== Sex hormone-binding globulin (G3Q6T4), Gasterosteus aculeatus ==

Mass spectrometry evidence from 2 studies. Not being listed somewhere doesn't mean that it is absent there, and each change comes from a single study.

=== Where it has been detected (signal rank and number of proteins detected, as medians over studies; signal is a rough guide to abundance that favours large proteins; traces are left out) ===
body cavity fluid (Gasterosteus aculeatus with Schistocephalus solidus)  #15 of 180 (1 study)
body cavity fluid  #16 of 150 (1 study)
gill  #380 of 1200 (1 study)